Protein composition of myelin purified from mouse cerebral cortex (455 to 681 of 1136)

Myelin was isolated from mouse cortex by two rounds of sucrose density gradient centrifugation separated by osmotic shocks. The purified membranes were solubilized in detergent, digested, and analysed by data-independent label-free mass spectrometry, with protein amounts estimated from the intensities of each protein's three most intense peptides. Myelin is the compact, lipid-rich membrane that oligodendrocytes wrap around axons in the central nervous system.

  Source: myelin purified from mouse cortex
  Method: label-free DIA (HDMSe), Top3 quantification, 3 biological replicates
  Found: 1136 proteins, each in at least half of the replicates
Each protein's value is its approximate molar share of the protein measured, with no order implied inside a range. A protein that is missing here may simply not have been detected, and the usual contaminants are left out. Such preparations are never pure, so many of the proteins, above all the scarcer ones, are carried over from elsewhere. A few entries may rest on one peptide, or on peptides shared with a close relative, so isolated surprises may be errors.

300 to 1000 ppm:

| gene | description | annotated in |
| --- | --- | --- |
| Acot7 | Cytosolic acyl coenzyme A thioester hydrolase | cytoplasm and cytosol |
| Agk | Acylglycerol kinase, mitochondrial | mitochondrion |
| Ahcyl1 | S-adenosylhomocysteine hydrolase-like protein 1 | endoplasmic reticulum and cytoplasm |
| Amph | Amphiphysin | cytoplasmic vesicle and secretory vesicle |
| Anln | Anillin | nucleus and cytoplasm |
| Ap1b1 | AP-1 complex subunit beta-1 | cytoplasmic vesicle and clathrin-coated vesicle membrane |
| Ap2a2 | AP-2 complex subunit alpha-2 | cell membrane and membrane |
| Apoo | MICOS complex subunit Mic26 | mitochondrion and endoplasmic reticulum |
| Arl8b | ADP-ribosylation factor-like protein 8B | late endosome membrane and lysosome |
| Arpc4 | Actin-related protein 2/3 complex subunit 4 | cytoplasm and cytoskeleton |
| Aspa | Aspartoacylase | cytoplasm and nucleus |
| Atp2b4 | Plasma membrane calcium-transporting ATPase 4 | membrane and cell projection |
| Auh | Methylglutaconyl-CoA hydratase, mitochondrial | mitochondrion |
| Bphl | Serine hydrolase BPHL | mitochondrion |
| Ca14 | Carbonic anhydrase 14 | membrane |
| Cdk16 | Cyclin-dependent kinase 16 | cytoplasm and cytoplasmic vesicle |
| Chchd3 | MICOS complex subunit Mic19 | mitochondrion and cytoplasm |
| Cpne8 | Copine-8 |  |
| Des | Desmin | cytoplasm and myofibril |
| Dlg1 | Disks large homolog 1 | cell membrane and basolateral cell membrane |
| Dlg2 | Disks large homolog 2 | cell membrane and postsynaptic density |
| Epb41l2 | Band 4.1-like protein 2 | cytoplasm and cytoskeleton |
| Flt3 | Receptor-type tyrosine-protein kinase FLT3 | membrane and endoplasmic reticulum |
| Gdap1 | Ganglioside-induced differentiation-associated protein 1 | mitochondrion and cytoplasm |
| Gltp | Glycolipid transfer protein | cytoplasm |
| Gna13 | Guanine nucleotide-binding protein subunit alpha-13 | membrane and melanosome |
| Gnaz | Guanine nucleotide-binding protein G(z) subunit alpha | membrane |
| Gnb4 | Guanine nucleotide-binding protein subunit beta-4 |  |
| Gng7 | Guanine nucleotide-binding protein G(I)/G(S)/G(O) subunit gamma-7 | cell membrane |
| Gpx4 | Phospholipid hydroperoxide glutathione peroxidase GPX4 | mitochondrion and cytoplasm |
| Hpcal1 | Hippocalcin-like protein 1 | membrane |
| Hspa12a | Heat shock 70 kDa protein 12A | cytoplasm and nucleus |
| Kgd4 | Alpha-ketoglutarate dehydrogenase component 4 | mitochondrion |
| Lancl1 | Glutathione S-transferase LANCL1 | cytoplasm and cell membrane |
| Lap3 | Cytosol aminopeptidase | cytoplasm |
| Macrod1 | ADP-ribose glycohydrolase MACROD1 | nucleus |
| Map1a | Microtubule-associated protein 1A | cytoplasm and cytoskeleton |
| mt-Nd3 | NADH-ubiquinone oxidoreductase chain 3 | mitochondrion |
| Myo1g | Unconventional myosin-Ig | cell membrane and cell projection |
| Napa | Alpha-soluble NSF attachment protein | cell membrane |
| Ncam2 | Neural cell adhesion molecule 2 | cell membrane |
| Ndufa7 | NADH dehydrogenase [ubiquinone] 1 alpha subcomplex subunit 7 | mitochondrion |
| Padi2 | Protein-arginine deiminase type-2 | cytoplasm |
| Pcmt1 | Protein-L-isoaspartate(D-aspartate) O-methyltransferase | cytoplasm and cytosol |
| Pdhx | Pyruvate dehydrogenase protein X component, mitochondrial | mitochondrion |
| Pdia3 | Protein disulfide-isomerase A3 | endoplasmic reticulum and melanosome |
| Pfkl | ATP-dependent 6-phosphofructokinase, liver type | cytoplasm |
| Pgam1 | Phosphoglycerate mutase 1 |  |
| Ppt1 | Palmitoyl-protein thioesterase 1 | lysosome and secreted |
| Ptp4a2 | Protein tyrosine phosphatase type IVA 2 | cell membrane and early endosome |
| Rida | 2-iminobutanoate/2-iminopropanoate deaminase | cytoplasm and nucleus |
| Rras2 | Ras-related protein R-Ras2 | cell membrane and Golgi |
| Scn2b | Sodium channel regulatory subunit beta-2 | cell membrane and cell projection |
| Slc4a10 | Sodium-driven chloride bicarbonate exchanger | basolateral cell membrane and apical cell membrane |
| Slc4a4 | Electrogenic sodium bicarbonate cotransporter 1 | basolateral cell membrane and cell membrane |
| Slc6a11 | Sodium- and chloride-dependent GABA transporter 3 | cell membrane |
| Slc6a9 | Sodium- and chloride-dependent glycine transporter 1 | cell membrane |
| Slc8a2 | Sodium/calcium exchanger 2 | cell membrane and basolateral cell membrane |
| Snca | Alpha-synuclein | cytoplasm and membrane |
| Sv2b | Synaptic vesicle glycoprotein 2B | cytoplasmic vesicle and secretory vesicle |
| Syngr3 | Synaptogyrin-3 | cytoplasmic vesicle and secretory vesicle |
| Synj1 | Synaptojanin-1 | cytoplasm and perinuclear region |
| Tmem65 | Transmembrane protein 65 | cell membrane and mitochondrion |
| Tpp1 | Tripeptidyl-peptidase 1 | lysosome and melanosome |
| Vcp | Transitional endoplasmic reticulum ATPase | cytoplasm and cytosol |
| Wdr1 | WD repeat-containing protein 1 | cytoplasm and cytoskeleton |
| Ywhah | 14-3-3 protein eta | cytoplasm |

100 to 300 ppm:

| symbol | protein | annotated in |
| --- | --- | --- |
| Actr1a | Alpha-centractin | cytoplasm and cytoskeleton |
| Actr2 | Actin-related protein 2 | cytoplasm and cytoskeleton |
| Actr3 | Actin-related protein 3 | cytoplasm and cytoskeleton |
| Adam11 | Disintegrin and metalloproteinase domain-containing protein 11 | presynaptic cell membrane and perikaryon |
| Afg3l2 | Mitochondrial inner membrane m-AAA protease component AFG3L2 | mitochondrion |
| Ahcyl2 | Putative adenosylhomocysteinase 3 | cytoplasm and microsome |
| Alb | Albumin | secreted |
| Alcam | CD166 antigen | cell membrane and cell projection |
| Aldh1a1 | Aldehyde dehydrogenase 1A1 | cytoplasm and cytosol |
| Aldh3b1 | Aldehyde dehydrogenase family 3 member B1 | cell membrane |
| Anks1b | Ankyrin repeat and sterile alpha motif domain-containing protein 1B | cytoplasm and nucleus |
| Ap2s1 | AP-2 complex subunit sigma | cell membrane and membrane |
| Arf4 | ADP-ribosylation factor 4 | Golgi and membrane |
| Arhgef2 | Rho guanine nucleotide exchange factor 2 | cytoplasm and cytoskeleton |
| Arl8a | ADP-ribosylation factor-like protein 8A | late endosome membrane and lysosome |
| Arpc1a | Actin-related protein 2/3 complex subunit 1A | cytoplasm and cytoskeleton |
| Arpc2 | Actin-related protein 2/3 complex subunit 2 | cytoplasm and cytoskeleton |
| Atp1a4 | Sodium/potassium-transporting ATPase subunit alpha-4 | cell membrane |
| Atp6v1g1 | V-type proton ATPase subunit G 1 | apical cell membrane |
| Atp6v1h | V-type proton ATPase subunit H | cytoplasmic vesicle and clathrin-coated vesicle membrane |
| Atp8a1 | Phospholipid-transporting ATPase IA | cytoplasmic vesicle and secretory vesicle |
| C1qbp | Complement component 1 Q subcomponent-binding protein, mitochondrial | mitochondrion and nucleus |
| Cacybp | Calcyclin-binding protein | nucleus and cytoplasm |
| Cadm1 | Cell adhesion molecule 1 | cell membrane and synaptic cell membrane |
| Calr | Calreticulin | endoplasmic reticulum and cytoplasm |
| Camk2d | Calcium/calmodulin-dependent protein kinase type II subunit delta | cell membrane and sarcolemma |
| Camkv | CaM kinase-like vesicle-associated protein | cell membrane and cytoplasmic vesicle membrane |
| Cap1 | Adenylyl cyclase-associated protein 1 | cell membrane |
| Capn5 | Calpain-5 |  |
| Capza2 | F-actin-capping protein subunit alpha-2 |  |
| Cct2 | T-complex protein 1 subunit beta | cytoplasm |
| Cdk5 | Cyclin-dependent kinase 5 | nucleus and cytoplasm |
| Chchd6 | MICOS complex subunit Mic25 | mitochondrion |
| Ctnna2 | Catenin alpha-2 | cell membrane and cytoplasm |
| Ctnnb1 | Catenin beta-1 | cytoplasm and nucleus |
| Dctn2 | Dynactin subunit 2 | cytoplasm and cytoskeleton |
| Dhrs1 | Dehydrogenase/reductase SDR family member 1 | endoplasmic reticulum |
| Dlg3 | Disks large homolog 3 |  |
| Dlgap3 | Disks large-associated protein 3 | cell membrane and postsynaptic density |
| Dnm1l | Dynamin-1-like protein | cytoplasm and cytosol |
| Dnm3 | Dynamin-3 | cytoplasm and cytoskeleton |
| Dpp10 | Inactive dipeptidyl peptidase 10 | cell membrane |
| Dpp6 | A-type potassium channel modulatory protein DPP6 | cell membrane |
| Dusp15 | Dual specificity protein phosphatase 15 | cell membrane |
| Dync1li1 | Cytoplasmic dynein 1 light intermediate chain 1 | cytoplasm and chromosome |
| Echs1 | Enoyl-CoA hydratase, mitochondrial | mitochondrion |
| Eef2 | Elongation factor 2 | cytoplasm and nucleus |
| Fhl1 | Four and a half LIM domains protein 1 | cytoplasm and nucleus |
| Fkbp2 | Peptidyl-prolyl cis-trans isomerase FKBP2 | endoplasmic reticulum |
| Flot1 | Flotillin-1 | cell membrane and endosome |
| Fn3k | Fructosamine-3-kinase |  |
| Git1 | ARF GTPase-activating protein GIT1 | cytoplasm and presynapse |
| Gja1 | Gap junction alpha-1 protein | cell membrane and cell junction |
| Gk | Glycerol kinase | mitochondrion and nucleus |
| Gna14 | Guanine nucleotide-binding protein subunit alpha-14 |  |
| Gng5 | Guanine nucleotide-binding protein G(I)/G(S)/G(O) subunit gamma-5 | cell membrane |
| Gria2 | Glutamate receptor 2 | cell membrane and postsynaptic cell membrane |
| Gria3 | Glutamate receptor 3 | cell membrane and postsynaptic cell membrane |
| Gsk3b | Glycogen synthase kinase-3 beta | cytoplasm and nucleus |
| Gstm5 | Glutathione S-transferase Mu 5 | cytoplasm |
| H4c1 | Histone H4 | nucleus and chromosome |
| Hadha | Trifunctional enzyme subunit alpha, mitochondrial | mitochondrion |
| Hccs | Holocytochrome c-type synthase | mitochondrion and membrane |
| Hebp1 | Heme-binding protein 1 | cytoplasm |
| Hexb | Beta-hexosaminidase subunit beta | lysosome and cytoplasmic vesicle |
| Hmcn1 | Hemicentin-1 | secreted and extracellular space |
| Homer2 | Homer protein homolog 2 | cytoplasm and cell membrane |
| Hpca | Neuron-specific calcium-binding protein hippocalcin | cytoplasm and cytosol |
| Hsp90b1 | Endoplasmin | endoplasmic reticulum and sarcoplasmic reticulum lumen |
| Hspa5 | Endoplasmic reticulum chaperone BiP | endoplasmic reticulum and melanosome |
| Htra1 | Serine protease HTRA1 | cell membrane and secreted |
| Kif17 | Kinesin-like protein KIF17 | cytoplasm and cytoskeleton |
| Kif3b | Kinesin-like protein KIF3B | cytoplasm and cytoskeleton |
| Kras | GTPase KRas | cell membrane and endomembrane system |
| Krt20 | Keratin, type I cytoskeletal 20 |  |
| Lancl2 | LanC-like protein 2 | nucleus and cytoplasm |
| Lpar1 | Lysophosphatidic acid receptor 1 | cell surface and cell membrane |
| Map2 | Microtubule-associated protein 2 | cytoplasm and cytoskeleton |
| Map2k1 | Dual specificity mitogen-activated protein kinase kinase 1 | cytoplasm and cytoskeleton |
| Map2k4 | Dual specificity mitogen-activated protein kinase kinase 4 | cytoplasm and nucleus |
| Map6d1 | MAP6 domain-containing protein 1 | Golgi and cytoplasm |
| Marcks | Myristoylated alanine-rich C-kinase substrate | cell membrane and cytoplasm |
| Mgll | Monoglyceride lipase | cytoplasm and cytosol |
| Mgst3 | Glutathione S-transferase 3, mitochondrial | mitochondrion |
| Mpc1 | Mitochondrial pyruvate carrier 1 | mitochondrion |
| Mpc2 | Mitochondrial pyruvate carrier 2 | mitochondrion |
| Mt-Cyb | Cytochrome b | mitochondrion |
| Mtnd1 | NADH-ubiquinone oxidoreductase chain 1 | mitochondrion |
| Mtx2 | Metaxin-2 | mitochondrion |
| Myadm | Myeloid-associated differentiation marker | membrane |
| Myh10 | Myosin-10 | cell projection and lamellipodium |
| Myo6 | Unconventional myosin-VI | Golgi and nucleus |
| Napg | Gamma-soluble NSF attachment protein | membrane and Golgi |
| Ncald | Neurocalcin-delta |  |
| Nckap1 | Nck-associated protein 1 | cell membrane and cell projection |
| Ndrg2 | Protein NDRG2 | cytoplasm and perinuclear region |
| Ndufa1 | NADH dehydrogenase [ubiquinone] 1 alpha subcomplex subunit 1 | mitochondrion |
| Ndufa3 | NADH dehydrogenase [ubiquinone] 1 alpha subcomplex subunit 3 | mitochondrion |
| Ndufb6 | NADH dehydrogenase [ubiquinone] 1 beta subcomplex subunit 6 | mitochondrion |
| Ndufs7 | NADH dehydrogenase [ubiquinone] iron-sulfur protein 7, mitochondrial | mitochondrion |
| Nnt | NAD(P) transhydrogenase, mitochondrial | mitochondrion |
| Nrn1 | Neuritin | cell membrane and synapse |
| P4hb | Protein disulfide-isomerase | endoplasmic reticulum and melanosome |
| Pafah1b1 | Platelet-activating factor acetylhydrolase IB subunit beta | cytoplasm and cytoskeleton |
| Palm | Paralemmin-1 | cell membrane and cell projection |
| Pfkp | ATP-dependent 6-phosphofructokinase, platelet type | cytoplasm |
| Pfn1 | Profilin-1 | cytoplasm and cytoskeleton |
| Pgam5 | Serine/threonine-protein phosphatase PGAM5, mitochondrial | mitochondrion |
| Pip4k2a | Phosphatidylinositol 5-phosphate 4-kinase type-2 alpha | cell membrane and nucleus |
| Pls1 | Plastin-1 | cytoplasm and cell projection |
| Ppp1cb | Serine/threonine-protein phosphatase PP1-beta catalytic subunit | cytoplasm and nucleus |
| Ppp3ca | Protein phosphatase 3 catalytic subunit alpha | cytoplasm and cell membrane |
| Ppp3r1 | Calcineurin subunit B type 1 | cytoplasm and cytosol |
| Prdx6 | Peroxiredoxin-6 | cytoplasm and lysosome |
| Pura | Transcriptional activator protein Pur-alpha | nucleus |
| Rab11b | Ras-related protein Rab-11B | recycling endosome membrane and cytoplasmic vesicle |
| Rab18 | Ras-related protein Rab-18 | endoplasmic reticulum and Golgi |
| Rab35 | Ras-related protein Rab-35 | cell membrane and membrane |
| Rab3c | Ras-related protein Rab-3C | cell membrane |
| Rab5a | Ras-related protein Rab-5A | cell membrane and early endosome membrane |
| Rab5b | Ras-related protein Rab-5B | cell membrane and early endosome membrane |
| Rab6a | Ras-related protein Rab-6A | Golgi and cytoplasmic vesicle |
| Rap2b | Ras-related protein Rap-2b | recycling endosome membrane |
| Rgs7 | Regulator of G-protein signaling 7 | cytoplasm and cytosol |
| S100b | Protein S100-B | cytoplasm and nucleus |
| Samm50 | Sorting and assembly machinery component 50 homolog | mitochondrion and cytoplasm |
| Scamp1 | Secretory carrier-associated membrane protein 1 | Golgi and recycling endosome membrane |
| Sccpdh | Saccharopine dehydrogenase-like oxidoreductase |  |
| Septin3 | Neuronal-specific septin-3 | cytoplasm and cytoskeleton |
| Serinc5 | Serine incorporator 5 | cell membrane |
| Sfn | 14-3-3 protein sigma | cytoplasm and nucleus |
| Sfxn1 | Sideroflexin-1 | mitochondrion |
| Sh3gl2 | Endophilin-A1 | cytoplasm and membrane |
| Slc16a1 | Monocarboxylate transporter 1 | cell membrane and basolateral cell membrane |
| Slc2a1 | Solute carrier family 2, facilitated glucose transporter member 1 | cell membrane and photoreceptor inner segment |
| Slk | STE20-like serine/threonine-protein kinase | cytoplasm |
| Snap91 | Clathrin coat assembly protein AP180 | cell membrane and membrane |
| Sncb | Beta-synuclein | cytoplasm |
| Snph | Syntaphilin | membrane and synapse |
| Stip1 | Stress-induced-phosphoprotein 1 | cytoplasm and nucleus |
| Stoml2 | Stomatin-like protein 2, mitochondrial | cell membrane and mitochondrion |
| Stum | Protein stum homolog | membrane |
| Stxbp3 | Syntaxin-binding protein 3 | cytoplasm and cytosol |
| Svip | Small VCP/p97-interacting protein | membrane and smooth endoplasmic reticulum membrane |
| Tagln3 | Transgelin-3 |  |
| Taldo1 | Transaldolase | nucleus and cytoplasm |
| Tirap | Toll/interleukin-1 receptor domain-containing adapter protein | cytoplasm and cell membrane |
| Tjp2 | Tight junction protein 2 | cell junction and adherens junction |
| Trap1 | Heat shock protein 75 kDa, mitochondrial | mitochondrion |
| Tst | Thiosulfate sulfurtransferase | mitochondrion |
| Ttc28 | Tetratricopeptide repeat protein 28 | cytoplasm and cytoskeleton |
| Ttc7b | Tetratricopeptide repeat protein 7B | cytoplasm and cytosol |
| Tubal3 | Tubulin alpha chain-like 3 | cytoplasm and cytoskeleton |
| Ube2l3 | Ubiquitin-conjugating enzyme E2 L3 | nucleus and cytoplasm |
| Ube2v2 | Ubiquitin-conjugating enzyme E2 variant 2 |  |
| Usp24 | Ubiquitin carboxyl-terminal hydrolase 24 |  |
| Vamp1 | Vesicle-associated membrane protein 1 | cytoplasmic vesicle and secretory vesicle |
| Vapb | Vesicle-associated membrane protein-associated protein B | endoplasmic reticulum |
| Vim | Vimentin | cytoplasm and cytoskeleton |
| Wasf1 | Actin-binding protein WASF1 | cytoplasm and cytoskeleton |